## Proteome of human MDA-MB-231 breast cancer cells carrying an inducible LAS3 shRNA, without doxycycline at 48 h (1 to 321 of 2890)

MDA-MB-231 is a triple-negative breast cancer cell line. These cells carry a doxycycline-inducible short hairpin RNA against LAS3, a stress- and hypoxia-induced long non-coding RNA that binds the spliceosome recycling factor SART3. The sample is the uninduced control, grown for 48 h without doxycycline and lysed whole in urea.

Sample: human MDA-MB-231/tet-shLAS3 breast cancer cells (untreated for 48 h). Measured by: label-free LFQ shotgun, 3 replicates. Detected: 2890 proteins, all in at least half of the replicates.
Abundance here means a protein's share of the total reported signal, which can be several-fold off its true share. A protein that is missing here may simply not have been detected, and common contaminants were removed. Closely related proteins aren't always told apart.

| symbol | protein | amount (%) | found in |
| --- | --- | --- | --- |
| ACTG1 | Actin, cytoplasmic 2 | 3.2 | 3/3 |
| VIM | Vimentin | 2.7 | 3/3 |
| GAPDH | Glyceraldehyde-3-phosphate dehydrogenase | 1.9 | 3/3 |
| FLNA | Filamin-A | 1.5 | 3/3 |
| TUBB4B | Tubulin beta-4B chain | 1.5 | 3/3 |
| EEF1A1/EEF1A1P5 | Elongation factor 1-alpha 1 | 1.4 | 3/3 |
| MYH9 | Myosin-9 | 1.4 | 3/3 |
| PKM | Pyruvate kinase PKM | 1.4 | 3/3 |
| AHNAK | Neuroblast differentiation-associated protein AHNAK | 1.3 | 3/3 |
| S100A6 | Protein S100-A6 | 1.3 | 3/3 |
| PLEC | Plectin | 1.3 | 3/3 |
| H4C1 | Histone H4 | 1.3 | 3/3 |
| ACTN4 | Alpha-actinin-4 | 1.3 | 3/3 |
| TUBA1B | Tubulin alpha-1B chain | 1.3 | 3/3 |
| ENO1 | Alpha-enolase | 1.2 | 3/3 |
| FLNB | Filamin-B | 1.2 | 3/3 |
| HSPA8 | Heat shock cognate 71 kDa protein | 0.99 | 3/3 |
| LMNA | Prelamin-A/C | 0.96 | 3/3 |
| HSP90AB1 | Heat shock protein HSP 90-beta | 0.94 | 3/3 |
| ANXA2/ANXA2P2 | Annexin A2 | 0.86 | 3/3 |
| H2BC14/H2BC15/H2BC9/… | Histone H2B type 1-M | 0.81 | 3/3 |
| LGALS1 | Galectin-1 | 0.78 | 3/3 |
| H2AX/H2AC1 | Histone H2AX | 0.72 | 3/3 |
| TPI1 | Triosephosphate isomerase | 0.69 | 3/3 |
| H1-2 | Histone H1.2 | 0.66 | 3/3 |
| CFL1 | Cofilin-1 | 0.59 | 3/3 |
| YWHAE | 14-3-3 protein epsilon | 0.5 | 3/3 |
| PPIA | Peptidyl-prolyl cis-trans isomerase A | 0.48 | 3/3 |
| EEF2 | Elongation factor 2 | 0.47 | 3/3 |
| HNRNPA1 | Heterogeneous nuclear ribonucleoprotein A1 | 0.46 | 3/3 |
| CLTC | Clathrin heavy chain 1 | 0.45 | 3/3 |
| TUBB | Tubulin beta chain | 0.44 | 3/3 |
| YWHAZ | 14-3-3 protein zeta/delta | 0.43 | 3/3 |
| PFN1 | Profilin-1 | 0.42 | 3/3 |
| ANXA1 | Annexin A1 | 0.41 | 3/3 |
| HSP90AA1 | Heat shock protein HSP 90-alpha | 0.41 | 3/3 |
| HNRNPA2B1 | Heterogeneous nuclear ribonucleoproteins A2/B1 | 0.4 | 3/3 |
| LDHA | L-lactate dehydrogenase A chain | 0.39 | 3/3 |
| PGK1 | Phosphoglycerate kinase 1 | 0.38 | 3/3 |
| ALDOA | Fructose-bisphosphate aldolase A | 0.37 | 3/3 |
| ANXA5 | Annexin A5 | 0.37 | 3/3 |
| KRT19 | Keratin, type I cytoskeletal 19 | 0.37 | 3/3 |
| HSPA5 | Endoplasmic reticulum chaperone BiP | 0.37 | 3/3 |
| TLN1 | Talin-1 | 0.34 | 3/3 |
| SPTAN1 | Spectrin alpha chain, non-erythrocytic 1 | 0.33 | 3/3 |
| EIF4A1 | Eukaryotic initiation factor 4A-I | 0.33 | 3/3 |
| DYNC1H1 | Cytoplasmic dynein 1 heavy chain 1 | 0.31 | 3/3 |
| KRT18 | Keratin, type I cytoskeletal 18 | 0.31 | 3/3 |
| RPL4 | Large ribosomal subunit protein uL4 | 0.28 | 3/3 |
| HSP90B1 | Endoplasmin | 0.28 | 3/3 |
| ACTN1 | Alpha-actinin-1 | 0.28 | 3/3 |
| VCP | Transitional endoplasmic reticulum ATPase | 0.27 | 3/3 |
| MSN | Moesin | 0.27 | 3/3 |
| HSPD1 | 60 kDa heat shock protein, mitochondrial | 0.27 | 3/3 |
| PRDX1 | Peroxiredoxin-1 | 0.27 | 3/3 |
| TPM4 | Tropomyosin alpha-4 chain | 0.27 | 3/3 |
| HNRNPK | Heterogeneous nuclear ribonucleoprotein K | 0.26 | 3/3 |
| KRT8 | Keratin, type II cytoskeletal 8 | 0.26 | 3/3 |
| WDR1 | WD repeat-containing protein 1 | 0.26 | 3/3 |
| KRT7 | Keratin, type II cytoskeletal 7 | 0.25 | 3/3 |
| HMGB1/HMGB1P1 | High mobility group protein B1 | 0.25 | 3/3 |
| MYOF | Myoferlin | 0.25 | 3/3 |
| H3C15 | Histone H3.2 | 0.24 | 3/3 |
| LDHB | L-lactate dehydrogenase B chain | 0.24 | 3/3 |
| EEF1G | Elongation factor 1-gamma | 0.24 | 3/3 |
| PGAM1 | Phosphoglycerate mutase 1 | 0.24 | 3/3 |
| SPTBN1 | Spectrin beta chain, non-erythrocytic 1 | 0.24 | 3/3 |
| HNRNPU | Heterogeneous nuclear ribonucleoprotein U | 0.23 | 3/3 |
| NPM1 | Nucleophosmin | 0.23 | 3/3 |
| CALR | Calreticulin | 0.22 | 3/3 |
| VCL | Vinculin | 0.22 | 3/3 |
| HNRNPM | Heterogeneous nuclear ribonucleoprotein M | 0.21 | 3/3 |
| CLIC1 | Chloride intracellular channel protein 1 | 0.21 | 3/3 |
| RPL13 | Large ribosomal subunit protein eL13 | 0.2 | 3/3 |
| PA2G4 | Proliferation-associated protein 2G4 | 0.19 | 3/3 |
| CCT8 | T-complex protein 1 subunit theta | 0.19 | 3/3 |
| FLNC | Filamin-C | 0.19 | 3/3 |
| GDI2 | Rab GDP dissociation inhibitor beta | 0.19 | 3/3 |
| EEF1D | Elongation factor 1-delta | 0.19 | 3/3 |
| VDAC1 | Non-selective voltage-gated ion channel VDAC1 | 0.19 | 3/3 |
| FASN | Fatty acid synthase | 0.18 | 3/3 |
| TGM2 | Protein-glutamine gamma-glutamyltransferase 2 | 0.18 | 3/3 |
| RPS3 | Small ribosomal subunit protein uS3 | 0.18 | 3/3 |
| IQGAP1 | Ras GTPase-activating-like protein IQGAP1 | 0.18 | 3/3 |
| IMPDH2 | Inosine-5'-monophosphate dehydrogenase 2 | 0.18 | 3/3 |
| CAPN2 | Calpain-2 catalytic subunit | 0.18 | 3/3 |
| HNRNPL | Heterogeneous nuclear ribonucleoprotein L | 0.18 | 3/3 |
| KPNB1 | Importin subunit beta-1 | 0.18 | 3/3 |
| GANAB | Neutral alpha-glucosidase AB | 0.18 | 3/3 |
| ATP5F1B | ATP synthase F(1) complex subunit beta, mitochondrial | 0.18 | 3/3 |
| H2AC20/H2AC18 | Histone H2A type 2-C | 0.17 | 3/3 |
| RPL7A | Large ribosomal subunit protein eL8 | 0.17 | 3/3 |
| CALM3/CALM2/CALM1 | Calmodulin-3 | 0.17 | 3/3 |
| CANX | Calnexin | 0.17 | 3/3 |
| RACK1 | Small ribosomal subunit protein RACK1 | 0.17 | 3/3 |
| PDIA3 | Protein disulfide-isomerase A3 | 0.17 | 3/3 |
| P4HB | Protein disulfide-isomerase | 0.17 | 3/3 |
| CCT3 | T-complex protein 1 subunit gamma | 0.17 | 3/3 |
| RPS27A | Ubiquitin-ribosomal protein eS31 fusion protein | 0.17 | 3/3 |
| RPS12 | Small ribosomal subunit protein eS12 | 0.16 | 3/3 |
| ANXA6 | Annexin A6 | 0.16 | 3/3 |
| CSE1L | Exportin-2 | 0.16 | 3/3 |
| RPS8 | Small ribosomal subunit protein eS8 | 0.16 | 3/3 |
| PRKDC | DNA-dependent protein kinase catalytic subunit | 0.16 | 3/3 |
| YWHAQ | 14-3-3 protein theta | 0.16 | 3/3 |
| RPL7 | Large ribosomal subunit protein uL30 | 0.16 | 3/3 |
| NME1 | Nucleoside diphosphate kinase A | 0.16 | 3/3 |
| MDH2 | Malate dehydrogenase, mitochondrial | 0.16 | 3/3 |
| YBX1 | Y-box-binding protein 1 | 0.16 | 3/3 |
| RPLP2 | Large ribosomal subunit protein P2 | 0.16 | 3/3 |
| HNRNPC | Heterogeneous nuclear ribonucleoproteins C1/C2 | 0.15 | 3/3 |
| PABPC1 | Polyadenylate-binding protein 1 | 0.15 | 3/3 |
| TXN | Thioredoxin | 0.15 | 3/3 |
| DHX9 | ATP-dependent RNA helicase A | 0.15 | 3/3 |
| UBA1 | Ubiquitin-like modifier-activating enzyme 1 | 0.15 | 3/3 |
| YWHAB | 14-3-3 protein beta/alpha | 0.15 | 3/3 |
| HSPA9 | Stress-70 protein, mitochondrial | 0.14 | 3/3 |
| MYL6 | Myosin light polypeptide 6 | 0.14 | 3/3 |
| TKT | Transketolase | 0.14 | 3/3 |
| SLC25A6 | ADP/ATP translocase 3 | 0.14 | 3/3 |
| HNRNPH1 | Heterogeneous nuclear ribonucleoprotein H | 0.14 | 3/3 |
| HNRNPA3 | Heterogeneous nuclear ribonucleoprotein A3 | 0.14 | 3/3 |
| RPS3A | Small ribosomal subunit protein eS1 | 0.13 | 3/3 |
| NONO | Non-POU domain-containing octamer-binding protein | 0.13 | 3/3 |
| HSPA1B/HSPA1A | Heat shock 70 kDa protein 1B | 0.13 | 3/3 |
| NCL | Nucleolin | 0.13 | 3/3 |
| RPL30 | Large ribosomal subunit protein eL30 | 0.13 | 3/3 |
| RPL5 | Large ribosomal subunit protein uL18 | 0.13 | 3/3 |
| EIF5A/EIF5AL1 | Eukaryotic translation initiation factor 5A-1 | 0.13 | 3/3 |
| HINT1 | Adenosine 5'-monophosphoramidase HINT1 | 0.13 | 3/3 |
| ILF3 | Interleukin enhancer-binding factor 3 | 0.13 | 3/3 |
| RRBP1 | Ribosome-binding protein 1 | 0.13 | 3/3 |
| DPYSL2 | Dihydropyrimidinase-related protein 2 | 0.13 | 3/3 |
| CCT2 | T-complex protein 1 subunit beta | 0.13 | 3/3 |
| RAN | GTP-binding nuclear protein Ran | 0.13 | 3/3 |
| RPL10A | Large ribosomal subunit protein uL1 | 0.12 | 3/3 |
| PYGB | Glycogen phosphorylase, brain form | 0.12 | 3/3 |
| CAPNS1 | Calpain small subunit 1 | 0.12 | 3/3 |
| SFPQ | Splicing factor, proline- and glutamine-rich | 0.12 | 3/3 |
| RPL3 | Large ribosomal subunit protein uL3 | 0.12 | 3/3 |
| TAGLN2 | Transgelin-2 | 0.12 | 3/3 |
| SND1 | Staphylococcal nuclease domain-containing protein 1 | 0.12 | 3/3 |
| RPS26/RPS26P11 | Small ribosomal subunit protein eS26 | 0.12 | 3/3 |
| AHCY | Adenosylhomocysteinase | 0.12 | 3/3 |
| PSME1 | Proteasome activator complex subunit 1 | 0.12 | 3/3 |
| TMSB4X | Thymosin beta-4 | 0.11 | 3/3 |
| S100A10 | Protein S100-A10 | 0.11 | 3/3 |
| COPB1 | Coatomer subunit beta | 0.11 | 3/3 |
| LMNB2 | Lamin-B2 | 0.11 | 3/3 |
| CCT5 | T-complex protein 1 subunit epsilon | 0.11 | 3/3 |
| PFKP | ATP-dependent 6-phosphofructokinase, platelet type | 0.11 | 3/3 |
| HSPA4 | Heat shock 70 kDa protein 4 | 0.11 | 3/3 |
| CALU | Calumenin | 0.11 | 3/3 |
| TCP1 | T-complex protein 1 subunit alpha | 0.11 | 3/3 |
| EZR | Ezrin | 0.11 | 3/3 |
| H2BC21/H2BC3/H2BC17/… | Histone H2B type 2-E | 0.11 | 3/3 |
| RPSA | Small ribosomal subunit protein uS2 | 0.11 | 3/3 |
| DDX39B | Spliceosome RNA helicase DDX39B | 0.11 | 3/3 |
| GPI | Glucose-6-phosphate isomerase | 0.11 | 3/3 |
| RPL8 | Large ribosomal subunit protein uL2 | 0.11 | 3/3 |
| CTSD | Cathepsin D | 0.11 | 3/3 |
| HLA-A | HLA class I histocompatibility antigen, A alpha chain | 0.11 | 3/3 |
| ATP1A1 | Sodium/potassium-transporting ATPase subunit alpha-1 | 0.11 | 3/3 |
| RPLP0/RPLP0P6 | Large ribosomal subunit protein uL10 | 0.11 | 3/3 |
| SNRPD3 | Small nuclear ribonucleoprotein Sm D3 | 0.1 | 3/3 |
| G6PD | Glucose-6-phosphate 1-dehydrogenase | 0.1 | 3/3 |
| SYNCRIP | Heterogeneous nuclear ribonucleoprotein Q | 0.1 | 3/3 |
| PTBP1 | Polypyrimidine tract-binding protein 1 | 0.1 | 3/3 |
| VDAC2 | Non-selective voltage-gated ion channel VDAC2 | 0.1 | 3/3 |
| STIP1 | Stress-induced-phosphoprotein 1 | 0.1 | 3/3 |
| MIF | Macrophage migration inhibitory factor | 0.1 | 3/3 |
| PDIA4 | Protein disulfide-isomerase A4 | 0.1 | 3/3 |
| RPS21 | Small ribosomal subunit protein eS21 | 0.1 | 3/3 |
| ARHGDIA | Rho GDP-dissociation inhibitor 1 | 0.1 | 3/3 |
| DARS1 | Aspartate--tRNA ligase, cytoplasmic | 0.099 | 3/3 |
| EIF3A | Eukaryotic translation initiation factor 3 subunit A | 0.099 | 3/3 |
| NAP1L1 | Nucleosome assembly protein 1-like 1 | 0.097 | 3/3 |
| PLS3 | Plastin-3 | 0.097 | 3/3 |
| SERPINH1 | Serpin H1 | 0.096 | 3/3 |
| PSMD11 | 26S proteasome non-ATPase regulatory subunit 11 | 0.096 | 3/3 |
| GLO1 | Lactoylglutathione lyase | 0.096 | 3/3 |
| RPL18A | Large ribosomal subunit protein eL20 | 0.096 | 3/3 |
| CAP1 | Adenylyl cyclase-associated protein 1 | 0.095 | 3/3 |
| PRKCSH | Glucosidase 2 subunit beta | 0.094 | 3/3 |
| CCT6A | T-complex protein 1 subunit zeta | 0.093 | 3/3 |
| MATR3 | Matrin-3 | 0.093 | 3/3 |
| G3BP1 | Ras GTPase-activating protein-binding protein 1 | 0.091 | 3/3 |
| DDX5 | Probable ATP-dependent RNA helicase DDX5 | 0.09 | 3/3 |
| ITGB1 | Integrin beta-1 | 0.089 | 3/3 |
| SOD1 | Superoxide dismutase [Cu-Zn] | 0.089 | 3/3 |
| RPS11 | Small ribosomal subunit protein uS17 | 0.088 | 3/3 |
| RPS16 | Small ribosomal subunit protein uS9 | 0.088 | 3/3 |
| TRIM28 | Transcription intermediary factor 1-beta | 0.088 | 3/3 |
| RPS9 | Small ribosomal subunit protein uS4 | 0.087 | 3/3 |
| NACA | Nascent polypeptide-associated complex subunit alpha | 0.087 | 3/3 |
| RPS4X | Small ribosomal subunit protein eS4, X isoform | 0.087 | 3/3 |
| ATP5F1A | ATP synthase F(1) complex subunit alpha, mitochondrial | 0.087 | 3/3 |
| RPL26 | Large ribosomal subunit protein uL24 | 0.087 | 3/3 |
| EHD1 | EH domain-containing protein 1 | 0.087 | 3/3 |
| CSTB | Cystatin-B | 0.086 | 3/3 |
| DOCK7 | Dedicator of cytokinesis protein 7 | 0.086 | 3/3 |
| PPP2R1A | Serine/threonine-protein phosphatase 2A 65 kDa regulatory subunit A alpha isoform | 0.086 | 3/3 |
| HMGA1 | High mobility group protein HMG-I/HMG-Y | 0.086 | 3/3 |
| RPL13A | Large ribosomal subunit protein uL13 | 0.084 | 3/3 |
| PSMD3 | 26S proteasome non-ATPase regulatory subunit 3 | 0.084 | 3/3 |
| HSPB1 | Heat shock protein beta-1 | 0.084 | 3/3 |
| EPRS1 | Bifunctional glutamate/proline--tRNA ligase | 0.084 | 3/3 |
| TARS1 | Threonine--tRNA ligase 1, cytoplasmic | 0.084 | 3/3 |
| PPP1CA | Serine/threonine-protein phosphatase PP1-alpha catalytic subunit | 0.082 | 3/3 |
| EIF3C/EIF3CL | Eukaryotic translation initiation factor 3 subunit C | 0.082 | 3/3 |
| CAPZA1 | F-actin-capping protein subunit alpha-1 | 0.082 | 3/3 |
| ACLY | ATP-citrate synthase | 0.082 | 3/3 |
| DDX3X/DDX3Y | ATP-dependent RNA helicase DDX3X | 0.082 | 3/3 |
| ARPC2 | Actin-related protein 2/3 complex subunit 2 | 0.081 | 3/3 |
| XRCC5 | X-ray repair cross-complementing protein 5 | 0.081 | 3/3 |
| EIF4G1 | Eukaryotic translation initiation factor 4 gamma 1 | 0.081 | 3/3 |
| EEF1B2 | Elongation factor 1-beta | 0.081 | 3/3 |
| PRDX2 | Peroxiredoxin-2 | 0.081 | 3/3 |
| MAP1B | Microtubule-associated protein 1B | 0.081 | 3/3 |
| HNRNPD | Heterogeneous nuclear ribonucleoprotein D0 | 0.081 | 3/3 |
| EIF2S1 | Eukaryotic translation initiation factor 2 subunit 1 | 0.08 | 3/3 |
| LMNB1 | Lamin-B1 | 0.079 | 3/3 |
| IPO7 | Importin-7 | 0.079 | 3/3 |
| PEBP1 | Phosphatidylethanolamine-binding protein 1 | 0.078 | 3/3 |
| RBMX | RNA-binding motif protein, X chromosome | 0.078 | 3/3 |
| RPL18 | Large ribosomal subunit protein eL18 | 0.078 | 3/3 |
| CD44 | CD44 antigen | 0.078 | 3/3 |
| HSPH1 | Heat shock protein 105 kDa | 0.077 | 3/3 |
| MYL12B | Myosin regulatory light chain 12B | 0.076 | 3/3 |
| FKBP4 | Peptidyl-prolyl cis-trans isomerase FKBP4 | 0.074 | 3/3 |
| KHSRP | Far upstream element-binding protein 2 | 0.074 | 3/3 |
| CCT7 | T-complex protein 1 subunit eta | 0.074 | 3/3 |
| PSMA3 | Proteasome subunit alpha type-3 | 0.074 | 3/3 |
| RPL6 | Large ribosomal subunit protein eL6 | 0.074 | 3/3 |
| PSMD1 | 26S proteasome non-ATPase regulatory subunit 1 | 0.074 | 3/3 |
| RPS7 | Small ribosomal subunit protein eS7 | 0.074 | 3/3 |
| TALDO1 | Transaldolase | 0.074 | 3/3 |
| PCBP1 | Poly(rC)-binding protein 1 | 0.074 | 3/3 |
| CCT4 | T-complex protein 1 subunit delta | 0.074 | 3/3 |
| SUPT16H | FACT complex subunit SPT16 | 0.073 | 3/3 |
| RPL32 | Large ribosomal subunit protein eL32 | 0.073 | 3/3 |
| RPL10/RPL10L | Large ribosomal subunit protein uL16 | 0.073 | 3/3 |
| PLIN3 | Perilipin-3 | 0.072 | 3/3 |
| PTGES3 | Prostaglandin E synthase 3 | 0.072 | 3/3 |
| PSME2 | Proteasome activator complex subunit 2 | 0.072 | 3/3 |
| PRDX6 | Peroxiredoxin-6 | 0.072 | 3/3 |
| VARS1 | Valine--tRNA ligase | 0.071 | 3/3 |
| EIF4H | Eukaryotic translation initiation factor 4H | 0.071 | 3/3 |
| RCN1 | Reticulocalbin-1 | 0.071 | 3/3 |
| HNRNPF | Heterogeneous nuclear ribonucleoprotein F | 0.071 | 3/3 |
| TRIM4 | E3 ubiquitin-protein ligase TRIM4 | 0.07 | 2/3 |
| TPR | Nucleoprotein TPR | 0.07 | 3/3 |
| TUFM | Elongation factor Tu, mitochondrial | 0.07 | 3/3 |
| FKBP1A | Peptidyl-prolyl cis-trans isomerase FKBP1A | 0.07 | 3/3 |
| PCBP2 | Poly(rC)-binding protein 2 | 0.069 | 3/3 |
| XRCC6 | X-ray repair cross-complementing protein 6 | 0.069 | 3/3 |
| PSMA5 | Proteasome subunit alpha type-5 | 0.069 | 3/3 |
| HNRNPUL2 | Heterogeneous nuclear ribonucleoprotein U-like protein 2 | 0.069 | 3/3 |
| PRDX4 | Peroxiredoxin-4 | 0.068 | 3/3 |
| RHOA | Transforming protein RhoA | 0.068 | 3/3 |
| G3BP2 | Ras GTPase-activating protein-binding protein 2 | 0.068 | 3/3 |
| CAVIN1 | Caveolae-associated protein 1 | 0.068 | 3/3 |
| NUMA1 | Nuclear mitotic apparatus protein 1 | 0.067 | 3/3 |
| KIF5B | Kinesin-1 heavy chain | 0.067 | 3/3 |
| RPS2 | Small ribosomal subunit protein uS5 | 0.067 | 3/3 |
| RPN1 | Dolichyl-diphosphooligosaccharide--protein glycosyltransferase subunit 1 | 0.066 | 3/3 |
| PDCD6IP | Programmed cell death 6-interacting protein | 0.066 | 3/3 |
| PPA1 | Inorganic pyrophosphatase | 0.066 | 3/3 |
| EIF6 | Eukaryotic translation initiation factor 6 | 0.066 | 3/3 |
| RPL21 | Large ribosomal subunit protein eL21 | 0.065 | 3/3 |
| PSMD2 | 26S proteasome non-ATPase regulatory subunit 2 | 0.065 | 3/3 |
| RPL23 | Large ribosomal subunit protein uL14 | 0.065 | 3/3 |
| LASP1 | LIM and SH3 domain protein 1 | 0.065 | 3/3 |
| HNRNPR | Heterogeneous nuclear ribonucleoprotein R | 0.065 | 3/3 |
| BANF1 | Barrier-to-autointegration factor | 0.065 | 3/3 |
| ELAVL1 | ELAV-like protein 1 | 0.065 | 3/3 |
| CAND1 | Cullin-associated NEDD8-dissociated protein 1 | 0.064 | 3/3 |
| PSMB5 | Proteasome subunit beta type-5 | 0.064 | 3/3 |
| MARCKS | Myristoylated alanine-rich C-kinase substrate | 0.064 | 3/3 |
| IARS1 | Isoleucine--tRNA ligase, cytoplasmic | 0.064 | 3/3 |
| GLUD1 | Glutamate dehydrogenase 1, mitochondrial | 0.064 | 3/3 |
| ATP2A2 | Sarcoplasmic/endoplasmic reticulum calcium ATPase 2 | 0.063 | 3/3 |
| RPL17 | Large ribosomal subunit protein uL22 | 0.063 | 3/3 |
| PTPN1 | Tyrosine-protein phosphatase non-receptor type 1 | 0.063 | 3/3 |
| HMGB2 | High mobility group protein B2 | 0.063 | 3/3 |
| LRPPRC | Leucine-rich PPR motif-containing protein, mitochondrial | 0.063 | 3/3 |
| CNN3 | Calponin-3 | 0.063 | 3/3 |
| RPS17 | Small ribosomal subunit protein eS17 | 0.063 | 3/3 |
| NT5E | 5'-nucleotidase | 0.063 | 3/3 |
| ARPC1B | Actin-related protein 2/3 complex subunit 1B | 0.063 | 3/3 |
| RPS18 | Small ribosomal subunit protein uS13 | 0.063 | 3/3 |
| RPS28 | Small ribosomal subunit protein eS28 | 0.063 | 3/3 |
| PSMB1 | Proteasome subunit beta type-1 | 0.063 | 3/3 |
| PTMA | Prothymosin alpha | 0.062 | 3/3 |
| IPO5 | Importin-5 | 0.062 | 3/3 |
| ACTR3 | Actin-related protein 3 | 0.062 | 3/3 |
| RPS10 | Small ribosomal subunit protein eS10 | 0.062 | 3/3 |
| NAMPT | Nicotinamide phosphoribosyltransferase | 0.062 | 3/3 |
| MTHFD1 | C-1-tetrahydrofolate synthase, cytoplasmic | 0.062 | 3/3 |
| AP2B1 | AP-2 complex subunit beta | 0.061 | 3/3 |
| PARP1 | Poly [ADP-ribose] polymerase 1 | 0.061 | 3/3 |
| RANBP1 | Ran-specific GTPase-activating protein | 0.061 | 3/3 |
| COPA | Coatomer subunit alpha | 0.061 | 3/3 |
| SEPTIN9 | Septin-9 | 0.061 | 3/3 |
| DDB1 | DNA damage-binding protein 1 | 0.061 | 3/3 |
| ARF4 | ADP-ribosylation factor 4 | 0.061 | 3/3 |
| PRDX3 | Thioredoxin-dependent peroxide reductase, mitochondrial | 0.06 | 3/3 |
| SET | Protein SET | 0.06 | 3/3 |
| EIF3B | Eukaryotic translation initiation factor 3 subunit B | 0.06 | 3/3 |
| RPS14 | Small ribosomal subunit protein uS11 | 0.06 | 3/3 |
| PHB2 | Prohibitin-2 | 0.06 | 3/3 |
| RPL15 | Large ribosomal subunit protein eL15 | 0.06 | 3/3 |
| RARS1 | Arginine--tRNA ligase, cytoplasmic | 0.059 | 3/3 |
| PRMT1 | Protein arginine N-methyltransferase 1 | 0.059 | 3/3 |
| SERBP1 | SERPINE1 mRNA-binding protein 1 | 0.059 | 3/3 |
| GOT2 | Aspartate aminotransferase, mitochondrial | 0.059 | 3/3 |
| GNAI2 | Guanine nucleotide-binding protein G(i) subunit alpha-2 | 0.059 | 3/3 |
| HSPE1 | 10 kDa heat shock protein, mitochondrial | 0.059 | 3/3 |
| SKP1 | S-phase kinase-associated protein 1 | 0.058 | 3/3 |
| GSTP1 | Glutathione S-transferase P | 0.058 | 3/3 |
| RPL12 | Large ribosomal subunit protein uL11 | 0.058 | 3/3 |

Vimentin ranks just below cytoplasmic actin, in line with the mesenchymal-like character of this line, and glycolytic enzymes such as GAPDH, pyruvate kinase, enolase, triosephosphate isomerase, lactate dehydrogenase A and aldolase A sit near the top. Keratins 18 and 19 are also detected.